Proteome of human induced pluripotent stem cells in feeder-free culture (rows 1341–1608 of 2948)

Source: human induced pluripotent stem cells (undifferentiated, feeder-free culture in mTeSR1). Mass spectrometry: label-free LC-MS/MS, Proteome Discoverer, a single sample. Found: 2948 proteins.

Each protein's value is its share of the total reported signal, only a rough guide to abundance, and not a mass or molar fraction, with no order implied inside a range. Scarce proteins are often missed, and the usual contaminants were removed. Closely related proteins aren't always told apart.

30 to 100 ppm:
ABCF2 (ATP-binding cassette sub-family F member 2); ABI2 (Abl interactor 2); ACADVL (Very long-chain specific acyl-CoA dehydrogenase, mitochondrial); ACO1 (Cytoplasmic aconitate hydratase); AHCTF1 (Protein ELYS); AIMP2 (Aminoacyl tRNA synthase complex-interacting multifunctional protein 2); AKAP12 (A-kinase anchor protein 12); AKR7A2 (Aflatoxin B1 aldehyde reductase member 2); ALDH3A2 (Aldehyde dehydrogenase family 3 member A2); AP1B1 (AP-1 complex subunit beta-1); AP3B1 (AP-3 complex subunit beta-1); APP (Amyloid-beta precursor protein).
ARHGDIA (Rho GDP-dissociation inhibitor 1); ARPC1B (Actin-related protein 2/3 complex subunit 1B); ARPC5L (Actin-related protein 2/3 complex subunit 5-like protein); ATP6V1H (V-type proton ATPase subunit H); BCAS2 (Pre-mRNA-splicing factor SPF27); BEND3 (BEN domain-containing protein 3); BLMH (Bleomycin hydrolase); CARHSP1 (Calcium-regulated heat-stable protein 1); CASP3 (Caspase-3); CCDC124 (Coiled-coil domain-containing protein 124); CCDC6 (Coiled-coil domain-containing protein 6); CHMP4B (Charged multivesicular body protein 4b).
CLINT1 (Clathrin interactor 1); COL18A1 (Collagen alpha-1(XVIII) chain); CPSF3 (Cleavage and polyadenylation specificity factor subunit 3); CRK (Adapter molecule crk); CRTAP (Cartilage-associated protein); CSNK2A2 (Casein kinase II subunit alpha'); CSTF3 (Cleavage stimulation factor subunit 3); CUL4A (Cullin-4A); DCAF13 (DDB1- and CUL4-associated factor 13); DDX24 (ATP-dependent RNA helicase DDX24); DDX52 (Probable ATP-dependent RNA helicase DDX52); DHCR7 (7-dehydrocholesterol reductase).
DHX37 (Probable ATP-dependent RNA helicase DHX37); DIABLO (Diablo IAP-binding mitochondrial protein); DNAJA2 (DnaJ homolog subfamily A member 2); DNAJB1 (DnaJ homolog subfamily B member 1); DNAJC19 (Mitochondrial import inner membrane translocase subunit TIM14); DNM1L (Dynamin-1-like protein); DYNLRB1 (Dynein light chain roadblock-type 1); EEF1A2 (Elongation factor 1-alpha 2); EHMT1 (Histone-lysine N-methyltransferase EHMT1); EIF1B (Eukaryotic translation initiation factor 1b); EMC2 (ER membrane protein complex subunit 2); ENSA (Alpha-endosulfine).
EPB41 (Protein 4.1); EPHA1 (Ephrin type-A receptor 1); EPHX1 (Epoxide hydrolase 1); EPN1 (Epsin-1); EXOSC2 (Exosome complex component RRP4); FARSA (Phenylalanine--tRNA ligase alpha subunit); FDPS (Farnesyl pyrophosphate synthase); FDXR (NADPH:adrenodoxin oxidoreductase, mitochondrial); FIP1L1 (Pre-mRNA 3'-end-processing factor FIP1); FLII (Protein flightless-1 homolog); FTH1 (Ferritin heavy chain); GALNT2 (Polypeptide N-acetylgalactosaminyltransferase 2).
GFUS (GDP-L-fucose synthase); GLG1 (Golgi apparatus protein 1); GNS (N-acetylglucosamine-6-sulfatase); GOLGB1 (Golgin subfamily B member 1); GSS (Glutathione synthetase); H2AC21 (Histone H2A type 2-B); H2BC5 (Histone H2B type 1-D); HACD3 (Very-long-chain (3R)-3-hydroxyacyl-CoA dehydratase 3); HDGFL2 (Hepatoma-derived growth factor-related protein 2); HEXB (Beta-hexosaminidase subunit beta); HINT2 (Adenosine 5'-monophosphoramidase HINT2); HLA-A (HLA class I histocompatibility antigen, A alpha chain).
HMGN5 (High mobility group nucleosome-binding domain-containing protein 5); HP1BP3 (Heterochromatin protein 1-binding protein 3); HPDL (4-hydroxyphenylpyruvate dioxygenase-like protein); HPRT1 (Hypoxanthine-guanine phosphoribosyltransferase); HSD17B12 (Very-long-chain 3-oxoacyl-CoA reductase); ILKAP (Integrin-linked kinase-associated serine/threonine phosphatase 2C); INCENP (Inner centromere protein); IPO4 (Importin-4); ISOC2 (Isochorismatase domain-containing protein 2); KDM3B (Lysine-specific demethylase 3B); KIF11 (Kinesin-like protein KIF11); KLC1 (Kinesin light chain 1).
KNOP1 (Lysine-rich nucleolar protein 1); LARP4 (La-related protein 4); LEMD3 (Inner nuclear membrane protein Man1); LIG3 (DNA ligase 3); LPCAT1 (Lysophosphatidylcholine acyltransferase 1); LSM1 (U6 snRNA-associated Sm-like protein LSm1); LSM14B (Protein LSM14 homolog B); LSM4 (U6 snRNA-associated Sm-like protein LSm4); LSM7 (U6 snRNA-associated Sm-like protein LSm7); LSR (Lipolysis-stimulated lipoprotein receptor); LUZP1 (Leucine zipper protein 1); MAGT1 (Dolichyl-diphosphooligosaccharide--protein glycosyltransferase subunit MAGT1).
MAN2B1 (Lysosomal alpha-mannosidase); MAPK3 (Mitogen-activated protein kinase 3); MBD3 (Methyl-CpG-binding domain protein 3); MGME1 (Mitochondrial genome maintenance exonuclease 1); MORC2 (ATPase MORC2); MRPL13 (Large ribosomal subunit protein uL13m); MRPL14 (Large ribosomal subunit protein uL14m); MRPL21 (Large ribosomal subunit protein bL21m); MRPL43 (Large ribosomal subunit protein mL43); MRPL50 (Large ribosomal subunit protein mL50); MRPS11 (Small ribosomal subunit protein uS11m); MRPS25 (Small ribosomal subunit protein mS25).
MRPS34 (Small ribosomal subunit protein mS34); MRPS7 (Small ribosomal subunit protein uS7m); MRPS9 (Small ribosomal subunit protein uS9m); MTCH1 (Mitochondrial carrier homolog 1); NAE1 (NEDD8-activating enzyme E1 regulatory subunit); NANS (N-acetylneuraminate-9-phosphate synthase); NDC1 (Nucleoporin NDC1); NDUFA9 (NADH dehydrogenase [ubiquinone] 1 alpha subcomplex subunit 9, mitochondrial); NEDD8 (Ubiquitin-like protein NEDD8); NEFM (Neurofilament medium polypeptide); NIF3L1 (NIF3-like protein 1); NME4 (Nucleoside diphosphate kinase, mitochondrial).
NOC2L (Nucleolar complex protein 2 homolog); NOP10 (H/ACA ribonucleoprotein complex subunit 3); NOP14 (Nucleolar protein 14); NOSIP (Nitric oxide synthase-interacting protein); NOVA2 (RNA-binding protein Nova-2); NUDCD1 (NudC domain-containing protein 1); NUDT9 (ADP-ribose pyrophosphatase, mitochondrial); NUP62 (Nuclear pore glycoprotein p62); OXCT1 (Succinyl-CoA:3-ketoacid coenzyme A transferase 1, mitochondrial); P3H1 (Prolyl 3-hydroxylase 1); P4HA1 (Prolyl 4-hydroxylase subunit alpha-1); PBRM1 (Protein polybromo-1).
PDLIM5 (PDZ and LIM domain protein 5); PEPD (Xaa-Pro dipeptidase); PGM3 (Phosphoacetylglucosamine mutase); PHPT1 (14 kDa phosphohistidine phosphatase); PLK1 (Serine/threonine-protein kinase PLK1); PLRG1 (Pleiotropic regulator 1); POGZ (Pogo transposable element with ZNF domain); PPIF (Peptidyl-prolyl cis-trans isomerase F, mitochondrial); PPM1B (Protein phosphatase 1B); PPP1R14B (Protein phosphatase 1 regulatory subunit 14B); PPP2R5D (Serine/threonine-protein phosphatase 2A 56 kDa regulatory subunit delta isoform); PPP5C (Serine/threonine-protein phosphatase 5).
PRCC (Proline-rich protein PRCC); PRCP (Lysosomal Pro-X carboxypeptidase); PRKAR1A (cAMP-dependent protein kinase type I-alpha regulatory subunit); PRKAR2A (cAMP-dependent protein kinase type II-alpha regulatory subunit); PSMB7 (Proteasome subunit beta type-7); PSMD5 (26S proteasome non-ATPase regulatory subunit 5); PTBP3 (Polypyrimidine tract-binding protein 3); PTGES3 (Prostaglandin E synthase 3); PTRH2 (Peptidyl-tRNA hydrolase 2, mitochondrial); PUM1 (Pumilio homolog 1); PUS7 (Pseudouridylate synthase 7 homolog); PXDN (Peroxidasin homolog).
QDPR (Dihydropteridine reductase); RAB10 (Ras-related protein Rab-10); RAB18 (Ras-related protein Rab-18); RAB8A (Ras-related protein Rab-8A); RAD21 (Double-strand-break repair protein rad21 homolog); RAVER1 (Ribonucleoprotein PTB-binding 1); RBBP7 (Histone-binding protein RBBP7); RBM15 (RNA-binding protein 15); RBM25 (RNA-binding protein 25); RBM27 (RNA-binding protein 27); RBM34 (RNA-binding protein 34); RDH11 (Retinol dehydrogenase 11).
RDX (Radixin); RFC2 (Replication factor C subunit 2); RHOT2 (Mitochondrial Rho GTPase 2); RNF2 (E3 ubiquitin-protein ligase RING2); RNH1 (Ribonuclease inhibitor); RPRD1B (Regulation of nuclear pre-mRNA domain-containing protein 1B); RPS19BP1 (Active regulator of SIRT1); RPS27L (Ribosomal protein eS27-like); RPUSD3 (Mitochondrial mRNA pseudouridine synthase RPUSD3); RRP15 (RRP15-like protein); RRP9 (U3 small nucleolar RNA-interacting protein 2); SAFB2 (Scaffold attachment factor B2).
SAMHD1 (Deoxynucleoside triphosphate triphosphohydrolase SAMHD1); SAMM50 (Sorting and assembly machinery component 50 homolog); SCAMP3 (Secretory carrier-associated membrane protein 3); SCRIB (Protein scribble homolog); SEC13 (Protein SEC13 homolog); SEC23A (Protein transport protein Sec23A); SEC24C (Protein transport protein Sec24C); SEC61B (Protein transport protein Sec61 subunit beta); SEH1L (Nucleoporin SEH1); SELENOH (Selenoprotein H); SENP3 (Sentrin-specific protease 3); SF3B5 (Splicing factor 3B subunit 5).
SHPK (Sedoheptulokinase); SLC25A1 (Tricarboxylate transport protein, mitochondrial); SMPDL3B (Acid sphingomyelinase-like phosphodiesterase 3b); SNX1 (Sorting nexin-1); SNX12 (Sorting nexin-12); SNX5 (Sorting nexin-5); SORD (Sorbitol dehydrogenase); SOX2 (Transcription factor SOX-2); SRPK1 (SRSF protein kinase 1); STAU2 (Double-stranded RNA-binding protein Staufen homolog 2); STRN3 (Striatin-3); STT3A (Dolichyl-diphosphooligosaccharide--protein glycosyltransferase subunit STT3A).
STT3B (Dolichyl-diphosphooligosaccharide--protein glycosyltransferase subunit STT3B); STX7 (Syntaxin-7); STXBP1 (Syntaxin-binding protein 1); SUCLA2 (Succinate--CoA ligase [ADP-forming] subunit beta, mitochondrial); SUGP2 (SURP and G-patch domain-containing protein 2); SUMF2 (Inactive C-alpha-formylglycine-generating enzyme 2); TACC3 (Transforming acidic coiled-coil-containing protein 3); TAGLN (Transgelin); THOC1 (THO complex subunit 1); THOC6 (THO complex subunit 6); TIMM50 (Mitochondrial import inner membrane translocase subunit TIM50); TMED7 (Transmembrane emp24 domain-containing protein 7).
TMEM33 (Transmembrane protein 33); TMX2 (Thioredoxin-related transmembrane protein 2); TRIM24 (Transcription intermediary factor 1-alpha); TRIP6 (Thyroid receptor-interacting protein 6); TRIR (Telomerase RNA component interacting RNase); TRMT1 (tRNA (guanine(26)-N(2))-dimethyltransferase); TUBG1 (Tubulin gamma-1 chain); TXN (Thioredoxin); U2AF1 (Splicing factor U2AF 35 kDa subunit); UBE2S (Ubiquitin-conjugating enzyme E2 S); UBE2V2 (Ubiquitin-conjugating enzyme E2 variant 2); UFM1 (Ubiquitin-fold modifier 1).
UMPS (Uridine 5'-monophosphate synthase); VAPB (Vesicle-associated membrane protein-associated protein B/C); VBP1 (Prefoldin subunit 3); VRTN (Vertnin); WDR33 (pre-mRNA 3' end processing protein WDR33); WDR46 (WD repeat-containing protein 46); XPO5 (Exportin-5); YME1L1 (ATP-dependent zinc metalloprotease YME1L1); YTHDF2 (YTH domain-containing family protein 2); ZC3H18 (Zinc finger CCCH domain-containing protein 18); ZCCHC8 (Zinc finger CCHC domain-containing protein 8); ZFR (Zinc finger RNA-binding protein).
ZMYM2 (Zinc finger MYM-type protein 2).

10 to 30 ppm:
ATXN10 (Ataxin-10); C1QBP (Complement component 1 Q subcomponent-binding protein, mitochondrial); COPS6 (COP9 signalosome complex subunit 6); DDX28 (Probable ATP-dependent RNA helicase DDX28); DHX36 (ATP-dependent DNA/RNA helicase DHX36); DSTN (Destrin); FERMT2 (Fermitin family homolog 2); GNB2 (Guanine nucleotide-binding protein G(I)/G(S)/G(T) subunit beta-2); GPS1 (COP9 signalosome complex subunit 1); GULP1 (PTB domain-containing engulfment adapter protein 1); HACL1 (2-hydroxyacyl-CoA lyase 1); HDHD5 (Haloacid dehalogenase-like hydrolase domain-containing 5); IRGQ (Immunity-related GTPase family Q protein); MMP14 (Matrix metalloproteinase-14); MRPS2 (Small ribosomal subunit protein uS2m); NOC3L (Nucleolar complex protein 3 homolog); NPM3 (Nucleoplasmin-3); OS9 (Protein OS-9); PAK4 (Serine/threonine-protein kinase PAK 4); POLD1 (DNA polymerase delta catalytic subunit); PSMD12 (26S proteasome non-ATPase regulatory subunit 12).
RDH14 (Retinol dehydrogenase 14); RO60 (RNA-binding protein RO60); SMARCD2 (SWI/SNF-related matrix-associated actin-dependent regulator of chromatin subfamily D member 2); SMIM20 (Small integral membrane protein 20); UBE2L3 (Ubiquitin-conjugating enzyme E2 L3); ZC3HAV1 (Zinc finger CCCH-type antiviral protein 1).